Title: TAGLN (Transgelin) in Felis catus [A0ABI8ADB1]

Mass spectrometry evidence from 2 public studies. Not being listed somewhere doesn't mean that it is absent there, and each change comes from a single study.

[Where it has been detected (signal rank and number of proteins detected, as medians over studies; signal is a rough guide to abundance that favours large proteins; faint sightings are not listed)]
• renal medulla: rank 120 of 2400 (1 study)
• renal cortex: rank 210 of 2600 (1 study)
• brain: rank 320 of 1300 (1 study)